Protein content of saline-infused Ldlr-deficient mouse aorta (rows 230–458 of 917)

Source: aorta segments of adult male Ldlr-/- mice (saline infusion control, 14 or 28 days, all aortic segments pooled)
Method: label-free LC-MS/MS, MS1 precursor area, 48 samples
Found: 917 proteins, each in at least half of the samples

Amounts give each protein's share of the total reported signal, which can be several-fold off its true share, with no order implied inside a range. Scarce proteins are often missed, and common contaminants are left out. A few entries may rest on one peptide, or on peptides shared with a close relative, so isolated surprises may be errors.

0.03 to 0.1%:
Abhd14b, Alpha/beta hydrolase domain-containing protein 14B [E9QN99]
Acadvl, Very long-chain specific acyl-CoA dehydrogenase, mitochondrial [P50544]
Acsl1, Long-chain-fatty-acid--CoA ligase 1 [D3Z041]
Actr2, Actin-related protein 2 [P61161]
Actr3, Actin-related protein 3 [Q99JY9]
Anxa11, Annexin A11 [P97384]
Apoh, Beta-2-glycoprotein 1 [Q01339]
Arpc2, Actin-related protein 2/3 complex subunit 2 [Q9CVB6]
Arpc3, Actin-related protein 2/3 complex subunit 3 [Q9JM76]
Atp5me, ATP synthase F(0) complex subunit e, mitochondrial [Q06185]
B2m, Beta-2-microglobulin [P01887]
Bpgm, Bisphosphoglycerate mutase [P15327]
C3, Complement C3 [P01027]
Ca1, Carbonic anhydrase 1 [P13634]
Canx, Calnexin [P35564]
Capza2, F-actin-capping protein subunit alpha-2 [P47754]
Capzb, F-actin-capping protein subunit beta [P47757]
Cat, Catalase [P24270]
Cbr2, Carbonyl reductase [NADPH] 2 [P08074]
Cdc42, Cell division control protein 42 homolog [P60766]
Ces1c, Carboxylesterase 1C [P23953]
Cfd, Complement factor D [P03953]
Clic4, Chloride intracellular channel protein 4 [Q9QYB1]
Cltc, Clathrin heavy chain [Q5SXR6]
Col15a1, Collagen alpha-1(XV) chain [O35206]
Coro1c, Coronin-1C [Q9WUM4]
Cox6b1, Cytochrome c oxidase subunit 6B1 [P56391]
Cspg4, Chondroitin sulfate proteoglycan 4 [Q8VHY0]
Cstb, Cystatin-B [Q62426]
Ctsb, Cathepsin B [P10605]
Ctsd, Cathepsin D [P18242]
Cttn, Src substrate cortactin [Q60598]
Cyb5r3, NADH-cytochrome b5 reductase 3 [F2Z456]
Cyc1, Cytochrome c1, heme protein, mitochondrial [Q9D0M3]
Dag1, Dystroglycan 1 [Q62165]
Dbi, Acyl-CoA-binding protein [Q4VWZ5]
Dld, Dihydrolipoyl dehydrogenase, mitochondrial [O08749]
Dlst, Dihydrolipoyllysine-residue succinyltransferase component of 2-oxoglutarate dehydrogenase complex, mitochondrial [Q9D2G2]
Dpep1, Dipeptidase 1 [P31428]
Dusp3, Dual-specificity protein phosphatase 3 [B1AQF4]
Echs1, Enoyl-CoA hydratase, mitochondrial [Q8BH95]
Eml2, Echinoderm microtubule-associated protein-like 2 [Q7TNG5]
Entpd2, Ectonucleoside triphosphate diphosphohydrolase 2 [O55026]
Fbn1, Fibrillin-1 [Q61554]
Fga, Fibrinogen alpha chain [E9PV24]
Fgb, Fibrinogen beta chain [Q8K0E8]
Fh, Fumarate hydratase, mitochondrial [P97807]
Gnai2, Guanine nucleotide-binding protein G(i) subunit alpha-2 [P08752]
Gnb1, Guanine nucleotide-binding protein G(I)/G(S)/G(T) subunit beta-1 [P62874]
Got2, Aspartate aminotransferase, mitochondrial [P05202]
Gpx3, Glutathione peroxidase 3 [P46412]
H1-0, Histone H1.0 [P10922]
Hmgb1, High mobility group protein B1 [P63158]
Hnrnpa1, Heterogeneous nuclear ribonucleoprotein A1 [Q5EBP8]
Hnrnpl, Heterogeneous nuclear ribonucleoprotein L [G5E924]
Hsp90aa1, Heat shock protein HSP 90-alpha [P07901]
Idh1, Isocitrate dehydrogenase [NADP] cytoplasmic [O88844]
Ighm, Immunoglobulin heavy constant mu [P01872]
Ilk, Scaffold protein ILK [O55222]
Inmt, Indolethylamine N-methyltransferase [P40936]
Kgd4, Alpha-ketoglutarate dehydrogenase component 4 [Q9CQX8]
Lasp1, LIM and SH3 domain protein 1 [Q61792]
Ldb3, LIM domain-binding protein 3 [Q9JKS4]
Lmod1, Leiomodin-1 [F8VPR1]
Mgp, Matrix Gla protein [P19788]
Mtpn, Myotrophin [P62774]
Mustn1, Musculoskeletal embryonic nuclear protein 1 [Q99JI1]
Nap1l1, Nucleosome assembly protein 1-like 1 [E9PW66]
P06330, Ig heavy chain V region AC38 205.12
Parva, Alpha-parvin [Q9EPC1]
Pcbp1, Poly(rC)-binding protein 1 [P60335]
Pcmt1, Protein-L-isoaspartate(D-aspartate) O-methyltransferase [E0CYV0]
Pcx, Pyruvate carboxylase [E9QPD7]
Pdha1, Pyruvate dehydrogenase E1 component subunit alpha, somatic form, mitochondrial [P35486]
Pdlim4, PDZ and LIM domain protein 4 [P70271]
Pgd, 6-phosphogluconate dehydrogenase, decarboxylating [Q9DCD0]
Pkm, Pyruvate kinase PKM [P52480]
Plg, Plasminogen [P20918]
Ppp1cb, Serine/threonine-protein phosphatase PP1-beta catalytic subunit [P62141]
Ppp2r1a, Serine/threonine-protein phosphatase 2A 65 kDa regulatory subunit A alpha isoform [Q76MZ3]
Prdx3, Thioredoxin-dependent peroxide reductase, mitochondrial [P20108]
Psma5, Proteasome subunit alpha type-5 [Q9Z2U1]
Pura, Transcriptional activator protein Pur-alpha [P42669]
Rac1, RAS-related C3 botulinum substrate 1, isoform CRA_a [Q3TLP8]
Rcn3, Reticulocalbin-3 [Q8BH97]
Rhoa, Transforming protein RhoA [Q9QUI0]
Rplp1, Large ribosomal subunit protein P1 [P47955]
Rplp2, Large ribosomal subunit protein P2 [P99027]
Rpsa, Small ribosomal subunit protein uS2 [P14206]
S100a13, Protein S100-A13 [P97352]
Sdha, Succinate dehydrogenase [ubiquinone] flavoprotein subunit, mitochondrial [Q8K2B3]
Septin2, Septin-2 [P42208]
Serpina1d, Alpha-1-antitrypsin 1-4 [Q00897]
Serpinb6a, Serpin B6 [F8WIV2]
Sfxn3, Sideroflexin-3 [Q91V61]
Slc4a1, Band 3 anion transport protein [P04919]
Slmap, Sarcolemmal membrane-associated protein [Q3URD3]
Sod2, Superoxide dismutase [Mn], mitochondrial [P09671]
Srsf3, Serine/arginine-rich splicing factor 3 [P84104]
Stip1, Stress-induced-phosphoprotein 1 [Q60864]
Sucla2, Succinate--CoA ligase [ADP-forming] subunit beta, mitochondrial [Q9Z2I9]
Taldo1, Transaldolase [Q93092]
Tes, Putative uncharacterized protein Tes [Q921W7]
Tpm4, Tropomyosin alpha-4 chain [Q6IRU2]
Tpt1, Translationally-controlled tumor protein [P63028]
Uba1, Ubiquitin-like modifier-activating enzyme 1 [Q02053]
Ube2n, Ubiquitin-conjugating enzyme E2 N [P61089]
Uqcrfs1, Cytochrome b-c1 complex subunit Rieske, mitochondrial [Q9CR68]
Vasp, Vasodilator-stimulated phosphoprotein [P70460]
Vat1, Synaptic vesicle membrane protein VAT-1 homolog [Q62465]
Vdac2, Non-selective voltage-gated ion channel VDAC2 [Q60930]

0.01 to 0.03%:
Acads, Short-chain specific acyl-CoA dehydrogenase, mitochondrial [Q07417]
Acly, ATP-citrate synthase [Q3V117]
Ak3, GTP:AMP phosphotransferase AK3, mitochondrial [Q9WTP7]
Akr1a1, Aldo-keto reductase family 1 member A1 [Q9JII6]
Anxa4, Annexin A4 [P97429]
Anxa7, Annexin A7 [Q07076]
Apoc1, Apolipoprotein C-I [P34928]
Arpc1b, Actin-related protein 2/3 complex subunit 1B [Q9WV32]
Atox1, Copper transport protein ATOX1 [O08997]
Atp5f1c, ATP synthase F(1) complex subunit gamma, mitochondrial [Q91VR2]
Atp5po, ATP synthase peripheral stalk subunit OSCP, mitochondrial [Q9DB20]
Banf1, Barrier-to-autointegration factor [O54962]
Cacna2d1, Voltage-dependent calcium channel subunit alpha-2/delta-1 [O08532]
Calu, Calumenin [Q6XLQ8]
Cap2, Adenylyl cyclase-associated protein 2 [Q9CYT6]
Capg, Capping protein (Actin filament), gelsolin-like [Q99LB4]
Cavin2, Caveolae-associated protein 2 [Q63918]
Cct2, T-complex protein 1 subunit beta [P80314]
Cd36, Platelet glycoprotein 4 [Q08857]
Cd47, Leukocyte surface antigen CD47 [Q61735]
Cd81, CD81 antigen [P35762]
Cdc37, Hsp90 co-chaperone Cdc37 [Q61081]
Ces1d, Carboxylesterase 1D [Q8VCT4]
Cfh, Complement factor H [E9Q8I0]
Ckap4, Cytoskeleton-associated protein 4 [Q8BMK4]
Ckm, Creatine kinase M-type [P07310]
Clic1, Chloride intracellular channel protein 1 [Q9Z1Q5]
Ddah2, Putative hydrolase DDAH2 [Q99LD8]
Des, Desmin [P31001]
Dpysl3, Dihydropyrimidinase-related protein 3 [E9PWE8]
Dynll1, Dynein light chain 1, cytoplasmic [P63168]
Dynlrb1, Dynein light chain roadblock-type 1 [A2AVR9]
Eef1g, Elongation factor 1-gamma [Q9D8N0]
Efemp2, EGF-containing fibulin-like extracellular matrix protein 2 [G5E8D6]
Ehd1, EH domain-containing protein 1 [Q9WVK4]
Eif4h, Eukaryotic translation initiation factor 4H [Q9WUK2]
Eln, Elastin [P54320]
Enah, Protein enabled homolog [E9QLZ9]
Endod1, Endonuclease domain-containing 1 protein [Q8C522]
Epb41l2, Band 4.1-like protein 2 [O70318]
Ephx1, Epoxide hydrolase 1 [Q9D379]
Gatd3, Glutamine amidotransferase-like class 1 domain-containing protein 3, mitochondrial [Q9D172]
Gdi1, Rab GDP dissociation inhibitor alpha [P50396]
Glul, Glutamine synthetase [P15105]
Gm10108 [G3UWG1]
Gm20390, Nucleoside diphosphate kinase [E9PZF0]
Hdgf, Hepatoma-derived growth factor [P51859]
Hibadh, 3-hydroxyisobutyrate dehydrogenase, mitochondrial [Q99L13]
Hnrnpa3, Heterogeneous nuclear ribonucleoprotein A3 [Q8BG05]
Hnrnpab, Heterogeneous nuclear ribonucleoprotein A/B [Q20BD0]
Hnrnpd, Heterogeneous nuclear ribonucleoprotein D0 [Q60668]
Hnrnpm, Heterogeneous nuclear ribonucleoprotein M [Q9D0E1]
Hnrnpu, Heterogeneous nuclear ribonucleoprotein U [Q8VEK3]
Hrg, Histidine-rich glycoprotein [Q9ESB3]
Hspa4, Heat shock 70 kDa protein 4 [Q3U2G2]
Hspb6, Heat shock protein beta-6 [Q5EBG6]
Idh3b, Isocitrate dehydrogenase 3 (NAD+) beta [Q91VA7]
Idh3g, Isocitrate dehydrogenase [NAD] subunit gamma 1, mitochondrial [P70404]
Igkc, Immunoglobulin kappa constant [P01837]
Impa1, Inositol (Myo)-1(Or 4)-monophosphatase 1 [Q924B0]
Ivd, Isovaleryl-CoA dehydrogenase, mitochondrial [Q9JHI5]
Ldhb, L-lactate dehydrogenase B chain [P16125]
Lmnb1, Lamin-B1 [P14733]
Map4, Microtubule-associated protein 4 [P27546]
Mapre1, Microtubule-associated protein RP/EB family member 1 [Q61166]
Mb, Myoglobin [P04247]
Me1, NADP-dependent malic enzyme [P06801]
Mfap4, Microfibril-associated glycoprotein 4 [Q9D1H9]
Mif, Macrophage migration inhibitory factor [P34884]
Myadm, Myeloid-associated differentiation marker [O35682]
Nap1l4, Nucleosome assembly protein 1-like 4 [Q78ZA7]
Ndufb4, NADH dehydrogenase [ubiquinone] 1 beta subcomplex subunit 4 [Q9CQC7]
Ndufs3, NADH dehydrogenase [ubiquinone] iron-sulfur protein 3, mitochondrial [Q9DCT2]
Ndufv3, NADH dehydrogenase [ubiquinone] flavoprotein 3, mitochondrial [Q3U422]
Nedd8, Ubiquitin-like protein NEDD8 [P29595]
Niban1, Protein Niban 1 [Q3UW53]
Nono, Non-POU domain-containing octamer-binding protein [Q99K48]
Nptn, Neuroplastin [P97300]
Nsfl1c, NSFL1 cofactor p47 [Q9CZ44]
Nt5c, 5'(3')-deoxyribonucleotidase, cytosolic type [Q9JM14]
Oat, Ornithine aminotransferase, mitochondrial [P29758]
Pdia4, Protein disulfide-isomerase A4 [P08003]
Pgls, 6-phosphogluconolactonase [Q9CQ60]
Pgrmc1, Membrane-associated progesterone receptor component 1 [O55022]
Plin1, Perilipin-1 [Q8CGN5]
Plp2, Proteolipid protein 2 [Q9R1Q7]
Pnp, Purine nucleoside phosphorylase [P23492]
Ppp1r14a, Protein phosphatase 1 regulatory subunit 14A [Q91VC7]
Psma1, Proteasome subunit alpha type-1 [Q9R1P4]
Psma2, Proteasome subunit alpha type-2 [P49722]
Psma6, Proteasome subunit alpha type-6 [Q9QUM9]
Ptges3, Prostaglandin E synthase 3 [Q9R0Q7]
Q8C3W1, Uncharacterized protein C1orf198 homolog
Rack1, Small ribosomal subunit protein RACK1 [P68040]
Ran, GTP-binding nuclear protein Ran [P62827]
Ranbp1, Ran-specific GTPase-activating protein [P34022]
Rbbp9, Serine hydrolase RBBP9 [O88851]
Rnase4, Ribonuclease 4 [Q8C7E4]
Rpn2, Dolichyl-diphosphooligosaccharide--protein glycosyltransferase subunit 2 [Q9DBG6]
Rps12, Small ribosomal subunit protein eS12 [P63323]
Rps28, Small ribosomal subunit protein eS28 [P62858]
Rps3, Small ribosomal subunit protein uS3 [P62908]
Rps8, Small ribosomal subunit protein eS8 [P62242]
S100a4, Protein S100-A4 [P07091]
Sdhb, Succinate dehydrogenase [ubiquinone] iron-sulfur subunit, mitochondrial [Q9CQA3]
Sept7, Septin-7 [E9Q1G8]
Sgcb, Beta-sarcoglycan [P82349]
Sgcd, Delta-sarcoglycan [P82347]
Slc25a4, ADP/ATP translocase 1 [P48962]
Snca, Alpha-synuclein [O55042]
Spr, Sepiapterin reductase [Q91XH5]
Sptbn1, Spectrin beta chain, non-erythrocytic 1 [Q62261]
Srsf7, Serine/arginine-rich splicing factor 7 [Q8BL97]
Susd5, Sushi domain containing 5 [G3UW60]
Synpo2, Synaptopodin-2 [E9Q1U2]
Ucp1, Mitochondrial brown fat uncoupling protein 1 [P12242]
Ybx1, Y-box-binding protein 1 [P62960]
Zbed5, SCAN domain containing 3 [B2RPU8]